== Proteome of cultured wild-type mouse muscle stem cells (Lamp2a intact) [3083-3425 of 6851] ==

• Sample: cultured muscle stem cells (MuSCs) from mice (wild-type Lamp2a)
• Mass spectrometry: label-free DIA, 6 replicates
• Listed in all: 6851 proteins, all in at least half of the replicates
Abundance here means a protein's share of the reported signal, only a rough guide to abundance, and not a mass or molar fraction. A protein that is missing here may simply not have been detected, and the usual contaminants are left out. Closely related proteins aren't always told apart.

• Phldb2 – Pleckstrin homology-like domain family B member 2  32 ppm
• Rab5a – Ras-related protein Rab-5A  32 ppm
• Exosc7 – Exosome complex exonuclease RRP42  32 ppm
• Nab2 – NGFI-A-binding protein 2  32 ppm
• Asap1 – Arf-GAP with SH3 domain, ANK repeat and PH domain-containing protein 1  32 ppm
• Mccc1 – Methylcrotonoyl-CoA carboxylase subunit alpha, mitochondrial  32 ppm
• Phip – PH-interacting protein  32 ppm
• Sorbs1 – Sorbin and SH3 domain-containing protein 1  32 ppm
• Tmem38b – Trimeric intracellular cation channel type B  32 ppm
• Myot – Myotilin  32 ppm
• Trip4 – Activating signal cointegrator 1  32 ppm
• Itch – E3 ubiquitin-protein ligase Itchy  32 ppm
• Itgav – Integrin alpha-V  32 ppm
• Xab2 – Pre-mRNA-splicing factor SYF1  32 ppm
• Fer – Tyrosine-protein kinase Fer  32 ppm
• Fam162a – Protein FAM162A  32 ppm
• Mlf2 – Myeloid leukemia factor 2  32 ppm
• Mob2 – MOB kinase activator 2  32 ppm
• Ammecr1 – Nuclear protein AMMECR1  31 ppm
• Pelo – Protein pelota homolog  31 ppm
• Wdr48 – WD repeat-containing protein 48  31 ppm
• Lclat1 – Lysocardiolipin acyltransferase 1  31 ppm
• Impact – Protein IMPACT  31 ppm
• Hacd3 – Very-long-chain (3R)-3-hydroxyacyl-CoA dehydratase 3  31 ppm
• Dpy19l1 – Protein C-mannosyl-transferase DPY19L1  31 ppm
• Tbl1xr1 – F-box-like/WD repeat-containing protein TBL1XR1  31 ppm
• Cisd1 – CDGSH iron-sulfur domain-containing protein 1  31 ppm
• Alg2 – Alpha-1,3/1,6-mannosyltransferase ALG2  31 ppm
• Riox1 – Ribosomal oxygenase 1  31 ppm
• Znf598 – E3 ubiquitin-protein ligase ZNF598  31 ppm
• Hagh – Hydroxyacylglutathione hydrolase, mitochondrial  31 ppm
• Pex14 – Peroxisomal membrane protein PEX14  31 ppm
• Atp6v1g1 – V-type proton ATPase subunit G 1  31 ppm
• Ckap2l – Cytoskeleton-associated protein 2-like  31 ppm
• Mbd2 – Methyl-CpG-binding domain protein 2  31 ppm
• Slc5a3 – Sodium/myo-inositol cotransporter  31 ppm
• Ubr7 – Putative E3 ubiquitin-protein ligase UBR7  31 ppm
• Ctsz – Cathepsin Z  31 ppm
• Mrpl17 – Large ribosomal subunit protein bL17m  31 ppm
• Nefm – Neurofilament medium polypeptide  31 ppm
• Brd9 – Bromodomain-containing protein 9  31 ppm
• Tspan3 – Tetraspanin-3  31 ppm
• Dap3 – Small ribosomal subunit protein mS29  31 ppm
• Ube3c – Ubiquitin-protein ligase E3C  31 ppm
• Arhgef10l – Rho guanine nucleotide exchange factor 10-like protein  31 ppm
• Sorbs3 – Vinexin  31 ppm
• Lsg1 – Large subunit GTPase 1 homolog  31 ppm
• Rabggtb – Geranylgeranyl transferase type-2 subunit beta  31 ppm
• Exosc6 – Exosome complex component MTR3  31 ppm
• Fbxo30 – F-box only protein 30  31 ppm
• Ccdc6 – Coiled-coil domain-containing protein 6  31 ppm
• Czib – CXXC motif containing zinc binding protein  31 ppm
• Nubp2 – Cytosolic Fe-S cluster assembly factor NUBP2  31 ppm
• Swap70 – Switch-associated protein 70  31 ppm
• Top3b – DNA topoisomerase 3-beta-1  31 ppm
• Pdzd8 – PDZ domain-containing protein 8  31 ppm
• Caap1 – Caspase activity and apoptosis inhibitor 1  31 ppm
• Stambpl1 – AMSH-like protease  31 ppm
• Armt1 – Damage-control phosphatase ARMT1  31 ppm
• Ralbp1 – RalA-binding protein 1  31 ppm
• Cwf19l1 – CWF19-like protein 1  31 ppm
• Jup – Junction plakoglobin  31 ppm
• Armcx2 – Armadillo repeat-containing X-linked protein 2  31 ppm
• Slc27a3 – Long-chain fatty acid transport protein 3  31 ppm
• Gnl3l – Guanine nucleotide-binding protein-like 3-like protein  31 ppm
• Phactr4 – Phosphatase and actin regulator 4  31 ppm
• Edem3 – ER degradation-enhancing alpha-mannosidase-like protein 3  31 ppm
• Cotl1 – Coactosin-like protein  31 ppm
• Phf2 – Lysine-specific demethylase PHF2  31 ppm
• Klhl31 – Kelch-like protein 31  31 ppm
• Lmod3 – Leiomodin-3  31 ppm
• Rars2 – Probable arginine--tRNA ligase, mitochondrial  30 ppm
• Rnf14 – E3 ubiquitin-protein ligase RNF14  30 ppm
• Ccnk – Cyclin-K  30 ppm
• Twf2 – Twinfilin-2  30 ppm
• Polr1f – DNA-directed RNA polymerase I subunit RPA43  30 ppm
• Mrpl20 – Large ribosomal subunit protein bL20m  30 ppm
• Col5a2 – Collagen alpha-2(V) chain  30 ppm
• Gtf3c4 – General transcription factor 3C polypeptide 4  30 ppm
• Kif20a – Kinesin-like protein KIF20A  30 ppm
• Hspb7 – Heat shock protein beta-7  30 ppm
• Nmd3 – 60S ribosomal export protein NMD3  30 ppm
• Ufl1 – E3 UFM1-protein ligase 1  30 ppm
• Sar1a – Small COPII coat GTPase SAR1A  30 ppm
• Tarbp2 – RISC-loading complex subunit TARBP2  30 ppm
• Ccnd3 – G1/S-specific cyclin-D3  30 ppm
• Dcp1a – mRNA-decapping enzyme 1A  30 ppm
• Rabep2 – Rab GTPase-binding effector protein 2  30 ppm
• Chtf18 – Chromosome transmission fidelity protein 18 homolog  30 ppm
• Nosip – Nitric oxide synthase-interacting protein  30 ppm
• Khdrbs3 – KH domain-containing, RNA-binding, signal transduction-associated protein 3  30 ppm
• Ciao2b – Cytosolic iron-sulfur assembly component 2B  30 ppm
• Pea15 – Astrocytic phosphoprotein PEA-15  30 ppm
• Fam114a2 – Protein FAM114A2  30 ppm
• Aldh9a1 – 4-trimethylaminobutyraldehyde dehydrogenase  30 ppm
• Trmt10c – tRNA methyltransferase 10 homolog C  30 ppm
• Fam111a – Serine protease FAM111A  30 ppm
• Nbn – Nibrin  30 ppm
• Ube2s – Ubiquitin-conjugating enzyme E2 S  30 ppm
• Psme2 – Proteasome activator complex subunit 2  30 ppm
• Aldh7a1 – Alpha-aminoadipic semialdehyde dehydrogenase  30 ppm
• Hspb6 – Heat shock protein beta-6  30 ppm
• Pcbp3 – Poly(rC)-binding protein 3  30 ppm
• Ppie – Peptidyl-prolyl cis-trans isomerase E  30 ppm
• Ccnt1 – Cyclin-T1  30 ppm
• Wdhd1 – WD repeat and HMG-box DNA-binding protein 1  30 ppm
• Trappc4 – Trafficking protein particle complex subunit 4  30 ppm
• Acot1/Acot2 – Acyl-coenzyme A thioesterase 1  30 ppm
• Ccnd1 – G1/S-specific cyclin-D1  30 ppm
• Fam177a1 – Protein FAM177A1  30 ppm
• Tmed4 – Transmembrane emp24 domain-containing protein 4  30 ppm
• Supv3l1 – ATP-dependent RNA helicase SUPV3L1, mitochondrial  30 ppm
• Bcl7a – B-cell CLL/lymphoma 7 protein family member A  30 ppm
• Dctn5 – Dynactin subunit 5  30 ppm
• Wac – WW domain-containing adapter protein with coiled-coil  30 ppm
• Armc6 – Armadillo repeat-containing protein 6  30 ppm
• Arhgdib – Rho GDP-dissociation inhibitor 2  30 ppm
• Tmem106b – Transmembrane protein 106B  30 ppm
• Recql – ATP-dependent DNA helicase Q1  30 ppm
• Ttc39b – Tetratricopeptide repeat protein 39B  30 ppm
• Rbm27 – RNA-binding protein 27  30 ppm
• Eral1 – GTPase Era, mitochondrial  30 ppm
• Ppm1f – Protein phosphatase 1F  30 ppm
• Ints14 – Integrator complex subunit 14  30 ppm
• IntS13 – Integrator complex subunit 13  30 ppm
• Ccdc12 – Coiled-coil domain-containing protein 12  30 ppm
• Nub1 – NEDD8 ultimate buster 1  30 ppm
• Chchd1 – Small ribosomal subunit protein mS37  30 ppm
• Aida – Axin interactor, dorsalization-associated protein  30 ppm
• Pde6d – Retinal rod rhodopsin-sensitive cGMP 3',5'-cyclic phosphodiesterase subunit delta  30 ppm
• Xrcc1 – DNA repair protein XRCC1  30 ppm
• Fam114a1 – Protein Noxp20  30 ppm
• Lage3 – EKC/KEOPS complex subunit Lage3  30 ppm
• Cks2 – Cyclin-dependent kinases regulatory subunit 2  30 ppm
• Ermp1 – Endoplasmic reticulum metallopeptidase 1  30 ppm
• Sbno1 – Protein strawberry notch homolog 1  30 ppm
• Med1 – Mediator of RNA polymerase II transcription subunit 1  30 ppm
• Nol7 – U3 small nucleolar RNA-associated protein NOL7  30 ppm
• Atg16l1 – Autophagy-related protein 16-1  30 ppm
• Mrpl10 – Large ribosomal subunit protein uL10m  30 ppm
• Sacs – Sacsin  30 ppm
• Bckdha – 2-oxoisovalerate dehydrogenase subunit alpha, mitochondrial  30 ppm
• Vps37a – Vacuolar protein sorting-associated protein 37A  29 ppm
• Stk3 – Serine/threonine-protein kinase 3  29 ppm
• Iqsec1 – IQ motif and SEC7 domain-containing protein 1  29 ppm
• Rcor1 – REST corepressor 1  29 ppm
• Rbbp5 – Retinoblastoma-binding protein 5  29 ppm
• Nck2 – Cytoplasmic protein NCK2  29 ppm
• Mrps18b – Small ribosomal subunit protein mS40  29 ppm
• Fndc3b – Fibronectin type III domain-containing protein 3B  29 ppm
• Cpsf4 – Cleavage and polyadenylation specificity factor subunit 4  29 ppm
• Slirp – SRA stem-loop-interacting RNA-binding protein, mitochondrial  29 ppm
• Ilvbl – 2-hydroxyacyl-CoA lyase 2  29 ppm
• Tubgcp3 – Gamma-tubulin complex component 3  29 ppm
• Ube2o – (E3-independent) E2 ubiquitin-conjugating enzyme UBE2O  29 ppm
• Aco1 – Cytoplasmic aconitate hydratase  29 ppm
• Thoc5 – THO complex subunit 5 homolog  29 ppm
• Itm2a – Integral membrane protein 2A  29 ppm
• Eif1ad – Probable RNA-binding protein EIF1AD  29 ppm
• Pus10 – tRNA pseudouridine synthase Pus10  29 ppm
• Acot13 – Acyl-coenzyme A thioesterase 13  29 ppm
• Mvb12a – Multivesicular body subunit 12A  29 ppm
• Ei24 – Etoposide-induced protein 2.4  29 ppm
• Trmt1l – tRNA (guanine(27)-N(2))-dimethyltransferase  29 ppm
• Sfxn1 – Sideroflexin-1  29 ppm
• Kif16b – Kinesin-like protein KIF16B  29 ppm
• Dyrk1a – Dual specificity tyrosine-phosphorylation-regulated kinase 1A  29 ppm
• Rab33b – Ras-related protein Rab-33B  29 ppm
• Hook3 – Protein Hook homolog 3  29 ppm
• Cspg4 – Chondroitin sulfate proteoglycan 4  29 ppm
• Mrps28 – Small ribosomal subunit protein bS1m  29 ppm
• Acsf2 – Medium-chain acyl-CoA ligase ACSF2, mitochondrial  29 ppm
• Sdc1 – Syndecan-1  29 ppm
• Lss – Lanosterol synthase  29 ppm
• Hdac3 – Histone deacetylase 3  29 ppm
• Apaf1 – Apoptotic protease-activating factor 1  29 ppm
• Lrch4 – Leucine-rich repeat and calponin homology domain-containing protein 4  29 ppm
• Golga5 – Golgin subfamily A member 5  29 ppm
• Ints7 – Integrator complex subunit 7  29 ppm
• Uhrf2 – E3 ubiquitin-protein ligase UHRF2  29 ppm
• Myom1 – Myomesin-1  29 ppm
• Septin8 – Septin-8  29 ppm
• Scamp1 – Secretory carrier-associated membrane protein 1  29 ppm
• Bid – BH3-interacting domain death agonist  29 ppm
• Ppp4r3b – Serine/threonine-protein phosphatase 4 regulatory subunit 3B  29 ppm
• Ncoa1 – Nuclear receptor coactivator 1  29 ppm
• Med25 – Mediator of RNA polymerase II transcription subunit 25  29 ppm
• Pcid2 – PCI domain-containing protein 2  29 ppm
• Dbr1 – Lariat debranching enzyme  29 ppm
• Bcs1l – Mitochondrial chaperone BCS1  29 ppm
• Abhd12 – Lysophosphatidylserine lipase ABHD12  29 ppm
• Ddah1 – N(G),N(G)-dimethylarginine dimethylaminohydrolase 1  29 ppm
• Ptpn14 – Tyrosine-protein phosphatase non-receptor type 14  29 ppm
• Tubb3 – Tubulin beta-3 chain  29 ppm
• Gcdh – Glutaryl-CoA dehydrogenase, mitochondrial  29 ppm
• Rhot1 – Mitochondrial Rho GTPase 1  29 ppm
• Rps6ka5 – Ribosomal protein S6 kinase alpha-5  29 ppm
• Etv6 – Transcription factor ETV6  29 ppm
• Prkrip1 – PRKR-interacting protein 1  29 ppm
• Tram1 – Translocating chain-associated membrane protein 1  29 ppm
• Syne2 – Nesprin-2  29 ppm
• Trim56 – E3 ubiquitin-protein ligase TRIM56  29 ppm
• Tubgcp4 – Gamma-tubulin complex component 4  29 ppm
• Tapt1 – Transmembrane anterior posterior transformation protein 1  29 ppm
• Tut4 – Terminal uridylyltransferase 4  29 ppm
• Hexa – Beta-hexosaminidase subunit alpha  29 ppm
• Pcyox1l – Prenylcysteine oxidase 1-like  29 ppm
• Sntb1 – Beta-1-syntrophin  29 ppm
• Dph2 – 2-(3-amino-3-carboxypropyl)histidine synthase subunit 2  28 ppm
• Nr2c1 – Nuclear receptor subfamily 2 group C member 1  28 ppm
• Rwdd4 – RWD domain-containing protein 4  28 ppm
• Afap1 – Actin filament-associated protein 1  28 ppm
• Ppp1r9b – Neurabin-2  28 ppm
• Hmgn3 – High mobility group nucleosome-binding domain-containing protein 3  28 ppm
• Ralgapb – Ral GTPase-activating protein subunit beta  28 ppm
• Znf22 – Zinc finger protein 22  28 ppm
• Rnaset2a/Rnaset2b – Ribonuclease T2-A  28 ppm
• Gtf3c5 – General transcription factor 3C polypeptide 5  28 ppm
• Setd1a – Histone-lysine N-methyltransferase SETD1A  28 ppm
• Phf23 – PHD finger protein 23  28 ppm
• Zmat2 – Zinc finger matrin-type protein 2  28 ppm
• Uckl1 – Uridine-cytidine kinase-like 1  28 ppm
• Gabpa – GA-binding protein alpha chain  28 ppm
• Snx17 – Sorting nexin-17  28 ppm
• Dynlrb1 – Dynein light chain roadblock-type 1  28 ppm
• Ift81 – Intraflagellar transport protein 81 homolog  28 ppm
• Usp28 – Ubiquitin carboxyl-terminal hydrolase 28  28 ppm
• Adam9 – Disintegrin and metalloproteinase domain-containing protein 9  28 ppm
• Micos13 – MICOS complex subunit MIC13  28 ppm
• Lancl2 – LanC-like protein 2  28 ppm
• Prmt7 – Protein arginine N-methyltransferase 7  28 ppm
• Cfap36 – Cilia- and flagella-associated protein 36  28 ppm
• Clip1 – CAP-Gly domain-containing linker protein 1  28 ppm
• Tmx2 – Thioredoxin-related transmembrane protein 2  28 ppm
• Micall2 – MICAL-like protein 2  28 ppm
• Ubl5 – Ubiquitin-like protein 5  28 ppm
• Ldah – Lipid droplet-associated hydrolase  28 ppm
• Slc25a20 – Mitochondrial carnitine/acylcarnitine carrier protein  28 ppm
• Pdpn – Podoplanin  28 ppm
• Pbx2/Pbx1 – Pre-B-cell leukemia transcription factor 2  28 ppm
• Pofut2 – GDP-fucose protein O-fucosyltransferase 2  28 ppm
• Plekhf1 – Pleckstrin homology domain-containing family F member 1  28 ppm
• Bmp2k – BMP-2-inducible protein kinase  28 ppm
• Zmym2 – Zinc finger MYM-type protein 2  28 ppm
• Alkbh5 – RNA demethylase ALKBH5  28 ppm
• Nudcd3 – NudC domain-containing protein 3  28 ppm
• Glmp – Glycosylated lysosomal membrane protein  28 ppm
• Megf10 – Multiple epidermal growth factor-like domains protein 10  28 ppm
• Polr3d – DNA-directed RNA polymerase III subunit RPC4  28 ppm
• Spp1 – Osteopontin  28 ppm
• Vps4a – Vacuolar protein sorting-associated protein 4A  28 ppm
• Nherf1 – Na(+)/H(+) exchange regulatory cofactor NHE-RF1  28 ppm
• Cyp20a1 – Cytochrome P450 20A1  28 ppm
• Pkp2 – Plakophilin-2  28 ppm
• Pcif1 – mRNA (2'-O-methyladenosine-N(6)-)-methyltransferase  28 ppm
• Ddx51 – ATP-dependent RNA helicase DDX51  28 ppm
• Dctn6 – Dynactin subunit 6  28 ppm
• Ndufa11 – NADH dehydrogenase [ubiquinone] 1 alpha subcomplex subunit 11  28 ppm
• Toe1 – Target of EGR1 protein 1  28 ppm
• Kntc1 – Kinetochore-associated protein 1  28 ppm
• Nelfb – Negative elongation factor B  28 ppm
• Zmym4 – Zinc finger MYM-type protein 4  28 ppm
• Nif3l1 – NIF3-like protein 1  28 ppm
• Atp6v1h – V-type proton ATPase subunit H  28 ppm
• Pdcd5 – Programmed cell death protein 5  28 ppm
• Map1a – Microtubule-associated protein 1A  28 ppm
• Qtrt1 – Queuine tRNA-ribosyltransferase catalytic subunit 1  28 ppm
• Sin3a – Paired amphipathic helix protein Sin3a  28 ppm
• Ripk2 – Receptor-interacting serine/threonine-protein kinase 2  28 ppm
• Tacc3 – Transforming acidic coiled-coil-containing protein 3  28 ppm
• Emc8 – ER membrane protein complex subunit 8  28 ppm
• Slc38a2 – Sodium-coupled neutral amino acid symporter 2  28 ppm
• Cox17 – Cytochrome c oxidase copper chaperone  28 ppm
• Acox1 – Peroxisomal acyl-coenzyme A oxidase 1  27 ppm
• Nop53 – Ribosome biogenesis protein NOP53  27 ppm
• Kremen1 – Kremen protein 1  27 ppm
• Dmap1 – DNA methyltransferase 1-associated protein 1  27 ppm
• Lactb2 – Endoribonuclease LACTB2  27 ppm
• Micu2 – Calcium uptake protein 2, mitochondrial  27 ppm
• Smpx – Small muscular protein  27 ppm
• Zfand5 – AN1-type zinc finger protein 5  27 ppm
• Trappc2l – Trafficking protein particle complex subunit 2-like protein  27 ppm
• Camsap1 – Calmodulin-regulated spectrin-associated protein 1  27 ppm
• Itsn2 – Intersectin-2  27 ppm
• Dtd1 – D-aminoacyl-tRNA deacylase 1  27 ppm
• Prkag1 – 5'-AMP-activated protein kinase subunit gamma-1  27 ppm
• Ppil4 – Peptidyl-prolyl cis-trans isomerase-like 4  27 ppm
• Lrrc45 – Leucine-rich repeat-containing protein 45  27 ppm
• Mrps10 – Small ribosomal subunit protein uS10m  27 ppm
• Mrpl23 – Large ribosomal subunit protein uL23m  27 ppm
• Rif1 – Telomere-associated protein RIF1  27 ppm
• Cryzl1 – Quinone oxidoreductase-like protein 1  27 ppm
• Kras – GTPase KRas  27 ppm
• Gpx8 – Probable glutathione peroxidase 8  27 ppm
• Spats2 – Spermatogenesis-associated serine-rich protein 2  27 ppm
• Dnajc21 – DnaJ homolog subfamily C member 21  27 ppm
• Rpp25l – Ribonuclease P protein subunit p25-like protein  27 ppm
• Trappc9 – Trafficking protein particle complex subunit 9  27 ppm
• Igfn1 – Immunoglobulin-like and fibronectin type III domain-containing protein 1  27 ppm
• Vmp1 – Vacuole membrane protein 1  27 ppm
• Wwc1 – Protein KIBRA  27 ppm
• Gtf2f2 – General transcription factor IIF subunit 2  27 ppm
• Srp19 – Signal recognition particle 19 kDa protein  27 ppm
• Grb2 – Growth factor receptor-bound protein 2  27 ppm
• Ncoa6 – Nuclear receptor coactivator 6  27 ppm
• Snap23 – Synaptosomal-associated protein 23  27 ppm
• Mccc2 – Methylcrotonoyl-CoA carboxylase beta chain, mitochondrial  27 ppm
• Gnpda2 – Glucosamine-6-phosphate deaminase 2  27 ppm
• Camk2b/Camk2g – Calcium/calmodulin-dependent protein kinase type II subunit beta  27 ppm
• Commd3 – COMM domain-containing protein 3  27 ppm
• Q9CYI0 – Protein Njmu-R1  27 ppm
• Incenp – Inner centromere protein  27 ppm
• Nt5c3b – 7-methylguanosine phosphate-specific 5'-nucleotidase  27 ppm
• Zbtb20 – Zinc finger and BTB domain-containing protein 20  27 ppm
• Coq8b – Atypical kinase COQ8B, mitochondrial  27 ppm
• Calcoco1 – Calcium-binding and coiled-coil domain-containing protein 1  27 ppm
• Scpep1 – Retinoid-inducible serine carboxypeptidase  27 ppm
• Plxna1 – Plexin-A1  27 ppm
• Camk1 – Calcium/calmodulin-dependent protein kinase type 1  27 ppm
• Mrps25 – Small ribosomal subunit protein mS25  27 ppm
• Bag5 – BAG family molecular chaperone regulator 5  27 ppm
• Acp2 – Lysosomal acid phosphatase  27 ppm
• Rprd2 – Regulation of nuclear pre-mRNA domain-containing protein 2  27 ppm
• Nipsnap2 – Protein NipSnap homolog 2  27 ppm
• Mta3 – Metastasis-associated protein MTA3  27 ppm
• Sipa1l1 – Signal-induced proliferation-associated 1-like protein 1  27 ppm
• Tnrc6b – Trinucleotide repeat-containing gene 6B protein  27 ppm
• Vps39 – Vam6/Vps39-like protein  27 ppm
• Cry1 – Cryptochrome-1  27 ppm
• Fmo1 – Flavin-containing monooxygenase 1  27 ppm
• Fntb – Protein farnesyltransferase subunit beta  27 ppm
• Scaf1 – Splicing factor, arginine/serine-rich 19  27 ppm
• Foxk1 – Forkhead box protein K1  27 ppm
• Ptpn21 – Tyrosine-protein phosphatase non-receptor type 21  27 ppm
• Orc1 – Origin recognition complex subunit 1  27 ppm
• Ap3s1 – AP-3 complex subunit sigma-1  27 ppm
• Atp6v0d1 – V-type proton ATPase subunit d 1  27 ppm
• Upf2 – Regulator of nonsense transcripts 2  27 ppm
• Plk1 – Serine/threonine-protein kinase PLK1  27 ppm
• Aldh6a1 – Methylmalonate-semialdehyde/malonate-semialdehyde dehydrogenase [acylating], mitochondrial  27 ppm
• Slc44a1 – Choline transporter-like protein 1  27 ppm
• Scamp2 – Secretory carrier-associated membrane protein 2  27 ppm
• Tagln – Transgelin  27 ppm